== YMR265C Uncharacterized protein YMR265C, Saccharomyces cerevisiae ==

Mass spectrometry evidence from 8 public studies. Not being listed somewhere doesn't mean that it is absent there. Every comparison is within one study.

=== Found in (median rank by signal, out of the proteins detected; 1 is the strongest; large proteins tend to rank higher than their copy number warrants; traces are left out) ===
  cultured cells [no. 2100 of 3700 (4 studies, 1900 to 2500)]

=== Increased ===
  oleate vs glucose as carbon source — whole cells of Saccharomyces cerevisiae strain BY4741 — 1.6x (n=4)

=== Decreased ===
  Zeocin vs untreated, in wild-type cells — chromatin fraction of alpha-factor G1-arrested Saccharomyces cerevisiae cells — 1.3x (n=3)

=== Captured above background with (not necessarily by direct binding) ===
  His-Hsc82 pull-down vs untagged strain pull-down — cobalt-affinity pull-downs from UV-irradiated Saccharomyces cerevisiae W303 cells — 2.7x (n=3)
  FLAG-tagged Jlp2 pull-down vs HA-tagged Jlp2 control — anti-FLAG pull-downs from Saccharomyces cerevisiae cells — 5.2x (n=4)